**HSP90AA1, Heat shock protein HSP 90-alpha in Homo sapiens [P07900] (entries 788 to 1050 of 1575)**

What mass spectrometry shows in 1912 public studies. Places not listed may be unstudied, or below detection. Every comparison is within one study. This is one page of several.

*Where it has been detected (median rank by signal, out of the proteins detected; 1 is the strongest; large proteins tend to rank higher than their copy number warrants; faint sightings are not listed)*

dermis: no. 100 of 1800 (2 studies)
lymph node: no. 110 of 2000 (1 study)
endothelial colony forming cells: no. 220 of 8300 (1 study)
colon submucosa/wall: no. 140 of 3000 (1 study)
carotid atherosclerotic plaque: no. 140 of 3000 (2 studies, 72 to 200)
liver endothelial cells: no. 230 of 8400 (1 study)
glomerulus: no. 95 of 1400 (5 studies, 56 to 180)
esophageal epithelium: no. 130 of 2500 (1 study)
glomeruli: no. 62 of 610 (4 studies, 34 to 540)
HepaRG cells: no. 120 of 2200 (3 studies, 67 to 160)
terminal ileum: no. 100 of 1500 (1 study)
hepatocytes: no. 150 of 3500 (7 studies, 44 to 420)
skull: no. 170 of 4200 (2 studies, 120 to 220)
left ventricle: no. 180 of 5000 (3 studies, 110 to 220)
metastatic tumor: no. 120 of 2100 (1 study)
TIG-3 cells: no. 210 of 6700 (1 study)
right ventricle myocardium: no. 130 of 2600 (1 study)
skull bone marrow: no. 170 of 4300 (1 study)
blood outgrowth endothelial cells: no. 250 of 8300 (1 study)
articular cartilage: no. 170 of 3800 (2 studies, 54 to 280)
blood neutrophils: no. 170 of 3800 (9 studies, middle half 130 to 180)
red blood cells: no. 61 of 490 (9 studies, middle half 51 to 80)
decidua: no. 120 of 1900 (1 study)
gingival crevicular fluid (Homo sapiens with microbial community): no. 140 of 2500 (1 study)
cartilage chondrocytes: no. 160 of 3100 (1 study)
right atrial appendage: no. 180 of 3900 (1 study)
amnion: no. 130 of 2100 (1 study)
primary hepatocytes: no. 200 of 4900 (3 studies, 77 to 230)
motor cortex: no. 160 of 3000 (1 study)
cerebral thrombus: no. 67 of 530 (1 study)
tear fluid: no. 130 of 2100 (8 studies, middle half 120 to 150)
dental pulp: no. 88 of 870 (1 study)
skin tumor: no. 180 of 3500 (2 studies, 45 to 310)
trigeminal ganglion: no. 140 of 2300 (1 study)
brain parenchyma: no. 72 of 570 (1 study)
pancreas: no. 180 of 3600 (6 studies, 48 to 200)
skin organoid epidermis: no. 260 of 7100 (1 study)
iPSC-derived endothelial cells: no. 260 of 6700 (1 study)
meninges: no. 170 of 2800 (2 studies, 44 to 290)
gastric tumor tissue: no. 120 of 1500 (1 study)
synovial membrane: no. 270 of 7000 (1 study)
temporal artery: no. 210 of 4200 (1 study)
myocardium: no. 180 of 2800 (1 study)
pheochromocytoma cells: no. 200 of 3600 (1 study)
induced hepatocytes: no. 260 of 5900 (1 study)
uterosacral ligament: no. 99 of 870 (1 study)
pancreatic stellate cells: no. 170 of 2600 (2 studies, 18 to 330)
occipital artery: no. 220 of 4200 (1 study)
sputum: no. 100 of 960 (5 studies, 58 to 230)
breast: no. 170 of 2600 (5 studies, 58 to 450)
meningioma: no. 110 of 1100 (3 studies, 28 to 140)
skin: no. 150 of 2000 (15 studies, middle half 110 to 180)
HEK293T cells (Homo sapiens with Human immunodeficiency virus 1): no. 97 of 800 (1 study)
pleura: no. 260 of 5500 (1 study)
VL-17A cells: no. 270 of 6100 (1 study)
exocrine pancreas: no. 270 of 5800 (2 studies, 85 to 450)
SCC-25 cells: no. 200 of 3300 (1 study)
interventricular septum: no. 260 of 5400 (1 study)
seminal plasma: no. 78 of 460 (2 studies, 52 to 100)
bile: no. 160 of 2000 (2 studies, 140 to 190)
outer annulus fibrosus: no. 140 of 1500 (1 study)
prostate tumor orthograft (Homo sapiens with Mus musculus): no. 200 of 3000 (1 study)
nasal secretions: no. 140 of 1400 (1 study)
dermal interstitial fluid: no. 130 of 1300 (1 study)
choroid plexus organoids: no. 300 of 6300 (1 study)
heart left ventricle: no. 250 of 4000 (4 studies, 140 to 300)
brain capillary: no. 77 of 390 (1 study)
synovial fibroblasts: no. 180 of 2200 (3 studies, 45 to 190)
appendix: no. 180 of 2000 (1 study)
bone marrow plasma cells: no. 260 of 3900 (1 study)
heart: no. 220 of 2800 (5 studies, 93 to 330)
sonicate fluid: no. 190 of 1900 (2 studies, 140 to 230)
saliva (microbial community with Homo sapiens): no. 150 of 1100 (1 study)
exhaled breath condensate (Homo sapiens with Mycobacterium tuberculosis): no. 69 of 240 (1 study)
mammary gland: no. 140 of 950 (1 study)
rectal cancer: no. 280 of 4000 (1 study)
sweat: no. 140 of 920 (2 studies, 130 to 140)
sural nerve: no. 140 of 920 (1 study)
gastric tumor tissue immune cells: no. 180 of 1600 (1 study)
umbilical artery: no. 100 of 500 (1 study)
kidney stone: no. 94 of 400 (1 study)
nasopharyngeal swab (Homo sapiens with Severe acute respiratory syndrome coronavirus 2): no. 48 of 100 (1 study)
skeletal muscle: no. 220 of 2100 (17 studies, middle half 160 to 340)
left ventricle myocardium: no. 250 of 2700 (3 studies, 230 to 550)
muscle-tendon tissue: no. 270 of 3000 (1 study)
HEK293T cells (Homo sapiens with Human immunodeficiency virus 2): no. 140 of 820 (1 study)
intervertebral disc (Homo sapiens with Mycobacterium tuberculosis): no. 190 of 1400 (1 study)
bronchoalveolar lavage fluid (Homo sapiens with Severe acute respiratory syndrome coronavirus 2): no. 140 of 720 (1 study)
intervertebral disc: no. 200 of 1400 (1 study)
lymph node perfusate: no. 210 of 1500 (1 study)
skeletal muscle interstitial fluid: no. 110 of 380 (1 study)
epiretinal membrane: no. 180 of 1200 (1 study)
femoral artery: no. 330 of 3600 (1 study)
carotid artery: no. 190 of 1200 (2 studies, 130 to 260)
breast milk: no. 92 of 270 (2 studies, 51 to 130)
cartilage: no. 140 of 620 (1 study)
cerebral arteries: no. 120 of 430 (1 study)
intracellular in epithelial cells (Pseudomonas aeruginosa with Homo sapiens): no. 370 of 4200 (1 study)
vestibular schwannoma: no. 130 of 530 (1 study)
type 2 skeletal muscle fibers: no. 250 of 1900 (1 study)
skin dermal-epidermal junction: no. 170 of 920 (1 study)
blood: no. 180 of 950 (3 studies, 140 to 880)
skeletal muscle fibers: no. 270 of 2200 (7 studies, 78 to 340)
N/TERT-1 keratinocytes: no. 510 of 6900 (1 study)
lung fibroblasts on scaffold: no. 130 of 390 (1 study)
leukocytes: no. 190 of 880 (1 study)
inner annulus fibrosus: no. 200 of 970 (1 study)
wound fluid: no. 180 of 750 (1 study)
soleus muscle: no. 450 of 4700 (2 studies, 330 to 560)
KKU-100 cells: no. 77 of 130 (1 study)
type 1 skeletal muscle fibers: no. 300 of 1900 (1 study)
NP/inner annulus fibrosus: no. 230 of 990 (1 study)
abdominal aorta: no. 180 of 600 (1 study)
hair shaft: no. 160 of 440 (2 studies, 130 to 190)
nucleus pulposus: no. 220 of 830 (1 study)
follicular fluid: no. 240 of 980 (1 study)
melanoma tumor: no. 400 of 2700 (1 study)
saliva: no. 220 of 740 (9 studies, middle half 130 to 290)
aortic valve: no. 500 of 3800 (1 study)
lymph: no. 130 of 250 (1 study)
gastric tumor stroma: no. 320 of 1500 (1 study)
medulla-derived Silk-Ovarioids: no. 200 of 580 (1 study)
amniotic fluid cells: no. 350 of 1800 (3 studies, 210 to 450)
drain fluid: no. 320 of 1500 (1 study)
peripheral nerve: no. 180 of 450 (1 study)
arterial media: no. 220 of 670 (1 study)
surgical drain fluid: no. 360 of 1700 (1 study)
peritoneum: no. 160 of 320 (1 study)
cervix: no. 190 of 460 (1 study)
jaw bone: no. 120 of 190 (1 study)
cortex-derived Silk-Ovarioids: no. 220 of 580 (1 study)
inner limiting membrane: no. 240 of 670 (1 study)
intestine: no. 460 of 2400 (2 studies, 200 to 720)
urine: no. 430 of 1700 (8 studies, middle half 270 to 690)
blood serum: no. 270 of 630 (3 studies, 59 to 510)
intracranial artery: no. 220 of 420 (1 study)
blood plasma: no. 340 of 840 (5 studies, 170 to 490)
synovial fluid: no. 250 of 400 (2 studies, 200 to 300)
vertebral bone marrow: no. 350 of 760 (1 study)
buccal epithelial cells: no. 280 of 440 (1 study)
Hs68 cells: no. 460 of 1200 (1 study)
mammary xenograft tumor (Homo sapiens with Mus musculus): no. 1200 of 8100 (1 study)
AML blasts: no. 1100 of 5800 (2 studies, 63 to 2200)
vitreous humor: no. 390 of 600 (2 studies, 350 to 430)
small intestine epithelium: no. 480 of 890 (1 study)
infected red blood cells (Plasmodium falciparum with Homo sapiens): no. 740 of 1900 (1 study)
cerebrospinal fluid: no. 540 of 950 (8 studies, middle half 400 to 640)
aqueous humor: no. 520 of 900 (4 studies, 260 to 900)
dental plaque (microbial community with Homo sapiens): no. 950 of 2500 (1 study)
coronary artery: no. 570 of 880 (1 study)

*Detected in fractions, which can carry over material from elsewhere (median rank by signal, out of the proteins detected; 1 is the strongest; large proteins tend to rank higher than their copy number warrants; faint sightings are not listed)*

NCI-H2081 cells, culture medium: no. 1 of 1400 (1 study)
786-O cells, extracellular vesicles: no. 1 of 690 (1 study)
HCT116 cells, culture medium: no. 2 of 2500 (1 study)
HEK293T cells, gel filtration complex fractions: no. 2 of 1500 (1 study)
KM12L4a cells, culture medium: no. 4 of 2700 (1 study)
HEK293F cells, cytoplasm: no. 6 of 5700 (1 study)
K562 cells, lysosomal insoluble fraction: no. 6 of 3600 (1 study)
fibroblasts, cytosol: no. 8 of 6100 (1 study)
RKO cells, culture medium: no. 5 of 2200 (1 study)
HEK293F cells, cytosol: no. 6 of 2900 (1 study)
Expi293F cells, extracellular vesicles: no. 6 of 2900 (1 study)
fibroblasts, cytosol (Homo sapiens with Murine respirovirus): no. 9 of 5900 (1 study)
BLaER1 cells, chromatin: no. 9 of 4800 (1 study)
HCC4018 cells, culture medium: no. 5 of 1500 (1 study)
MOLM-13 cells, mitochondria: no. 6 of 2100 (1 study)
HCT116 cells, cytoplasm: no. 8 of 3000 (2 studies, 6 to 9)
H3255 cells, culture medium: no. 4 of 840 (1 study)
H69AR cells, membranes: no. 4 of 830 (1 study)
H522 cells, culture medium: no. 5 of 1300 (1 study)
prostate cancer cells, culture medium: no. 9 of 3600 (2 studies, 2 to 16)
substantia nigra pars compacta, neuromelanin granules: no. 6 of 1200 (1 study)
MCF7 cells, cytosol: no. 5 of 810 (1 study)
K562 cells, NP-40-soluble fraction: no. 13 of 5400 (1 study)
Huh7 cells, culture medium: no. 7 of 1400 (1 study)
MDS-L cells, nucleus: no. 10 of 2400 (1 study)
MHCCLM3 cells, extracellular vesicles: no. 8 of 1500 (1 study)
MIA PaCa-2 cells, membranes: no. 10 of 2300 (1 study)
DOK cells, migrasomes: no. 10 of 2300 (1 study)
cerebrospinal fluid, extracellular vesicles: no. 5 of 470 (1 study)
pancreatic ductal adenocarcinoma cells, secretome: no. 13 of 3100 (1 study)
MHCC97L cells, extracellular vesicles: no. 9 of 1500 (1 study)
MT-2 cells, culture medium (Homo sapiens with human T-lymphotropic virus 1): no. 7 of 830 (1 study)
HD-MB03 cells, nucleus: no. 12 of 2200 (1 study)
MDA-MB-231 cells, exosomes: no. 6 of 530 (1 study)
breast cancer cell lines, culture medium: no. 10 of 1500 (1 study)
fetal cortex cerebroids, soluble ECM fraction: no. 14 of 2800 (1 study)
KU812 cells, RNA-binding proteome: no. 10 of 1400 (1 study)
fetal cortex cerebroids, cellular CHAPS-soluble fraction: no. 15 of 2700 (1 study)
HEK293 cells, soluble fraction: no. 19 of 4300 (1 study)
T-47D cells, extracellular vesicles: no. 8 of 690 (1 study)
A431 cells, culture medium: no. 11 of 1100 (1 study)
H1703 cells, culture medium: no. 11 of 1100 (1 study)
WI-26 fibroblasts, culture medium: no. 15 of 2000 (1 study)
K562 cells, lysosomes: no. 21 of 3700 (1 study)
H1975 cells, culture medium: no. 10 of 920 (2 studies, 9 to 12)
MIA PaCa-2 cells, soluble fraction: no. 16 of 2000 (1 study)
HEK293T cells, microsomes: no. 29 of 6400 (1 study)
HEK293T cells, FUS droplets: no. 18 of 2400 (1 study)
Huh7 cells, cytoplasm: no. 28 of 5700 (1 study)
HCC4006 cells, culture medium: no. 11 of 850 (1 study)
neuroblastoma xenograft, plasma membrane: no. 25 of 4300 (1 study)
SW1573 cells, culture medium: no. 12 of 970 (1 study)
HUVEC, extracellular matrix deposit: no. 16 of 1700 (1 study)
SH-SY5Y cells, extracellular neuromelanin-like granules: no. 17 of 1900 (1 study)
HIPEC cells, extracellular vesicles (Homo sapiens with Human betaherpesvirus 5): no. 19 of 2300 (1 study)
fetal cortex cerebroids, insoluble extracellular matrix fraction: no. 20 of 2500 (1 study)
naive pluripotent stem cells, chromatin: no. 30 of 5600 (1 study)
Jurkat cells, extracellular vesicles: no. 22 of 3100 (2 studies, 6 to 39)
white matter, extracellular vesicles: no. 24 of 3500 (1 study)
cerebral cortex, synaptoneurosomes: no. 30 of 5400 (1 study)
H2228 cells, culture medium: no. 15 of 1300 (1 study)
T128 cells, cell surface: no. 22 of 2800 (1 study)
pancreatic cancer cell lines, cell surface: no. 25 of 3600 (1 study)
BxPC-3 cells, culture medium: no. 22 of 2600 (1 study)
MIA PaCa-2 cells, culture medium: no. 22 of 2500 (3 studies, 4 to 210)
1411H cells, culture medium: no. 14 of 990 (1 study)
MIHA cells, extracellular vesicles: no. 19 of 1800 (1 study)
neuroblastoma tumoroids, culture medium: no. 16 of 1200 (1 study)
KE-37 cells, centrosomes: no. 26 of 3000 (1 study)
brain, sarkosyl-insoluble fraction: no. 24 of 2500 (1 study)
HEK293T cells, virus-like particles: no. 6 of 150 (1 study)
JEG-3 cells, extracellular vesicles (Homo sapiens with Zika virus): no. 20 of 1600 (1 study)
THP-1 cells, culture medium: no. 22 of 2000 (1 study)
BEAS-2B cells, cytoplasm: no. 31 of 3800 (1 study)
amniotic epithelial cells, culture medium: no. 15 of 890 (1 study)
HUVEC, culture medium: no. 28 of 3100 (1 study)
kidney organoids, cellular fraction: no. 33 of 4100 (1 study)
HEK293T cells, lysosomes: no. 27 of 2700 (1 study)
MEG-01 cells, secretome: no. 25 of 2300 (1 study)
SiHa cells, cytoplasm: no. 24 of 2200 (1 study)
LS1034 cells, culture medium: no. 40 of 5700 (1 study)
HCT116 cells, membranes: no. 30 of 3100 (2 studies, 25 to 35)
iPSC-derived cortical neurons, insoluble fraction: no. 31 of 3200 (1 study)
N/TERT keratinocytes, culture medium: no. 15 of 740 (1 study)
HEK293T cells, culture medium: no. 22 of 1600 (1 study)
brain microvascular endothelial cells, culture medium: no. 23 of 1700 (1 study)
pancreatic cancer cell lines, culture medium: no. 30 of 2900 (2 studies, 13 to 48)
HIPEC cells, extracellular vesicles: no. 27 of 2200 (1 study)
HCC4011 cells, culture medium: no. 17 of 850 (1 study)
LNCaP cells, extracellular vesicles: no. 37 of 3800 (1 study)
KG-1a cells, SMA-resistant membranes: no. 31 of 2700 (1 study)
MDA-MB-231 cells, culture medium: no. 27 of 2000 (3 studies, 17 to 74)
SU-DHL-5 cells, chromatin: no. 36 of 3400 (1 study)
H1650 cells, culture medium: no. 17 of 730 (1 study)
apoptotic bodies, extracellular vesicles: no. 30 of 2200 (1 study)
nasal epithelial cells, mucus: no. 40 of 4000 (1 study)
bronchial epithelial cells, mucus: no. 41 of 4000 (1 study)
seminal plasma, extracellular vesicles: no. 31 of 2200 (1 study)
Jurkat cells, nucleus: no. 29 of 1900 (1 study)
H1299 cells, extracellular vesicles: no. 17 of 640 (1 study)
DiFi cells, supermeres: no. 22 of 1100 (2 studies, 5 to 40)
JEG-3 cells, extracellular vesicles: no. 28 of 1600 (1 study)
MDA-MB-231 cells, cytosol: no. 46 of 4200 (1 study)
Capan-2 cells, culture medium: no. 17 of 560 (1 study)
substantia nigra, neuromelanin granules: no. 31 of 1800 (1 study)
OE21 cells, culture medium: no. 26 of 1200 (1 study)
brain, total lysate: no. 25 of 1100 (1 study)
CD138+ myeloma plasma cells, cell surface: no. 14 of 330 (1 study)
HS-5 cells, culture medium: no. 34 of 1900 (1 study)
MDA-MB-231 cells, sheddome supernatant: no. 36 of 2100 (1 study)
salivary pellicle, pellicle: no. 17 of 450 (1 study)
T cells, extracellular vesicles: no. 19 of 560 (1 study)
U937 cells, culture medium: no. 37 of 2100 (1 study)